## NHSL3 NHS like 3, Chlorocebus sabaeus

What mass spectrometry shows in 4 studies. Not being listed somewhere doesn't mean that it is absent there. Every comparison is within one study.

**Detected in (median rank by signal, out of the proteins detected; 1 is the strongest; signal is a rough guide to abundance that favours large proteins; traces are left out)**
COS-7 cells; no. 3100 of 7900 (1 study)
Vero E6 cells (Chlorocebus sabaeus with Severe acute respiratory syndrome coronavirus 2); no. 2600 of 5300 (2 studies, 960 to 4200)
Vero E6 cells; no. 3500 of 5100 (2 studies, 2800 to 4200)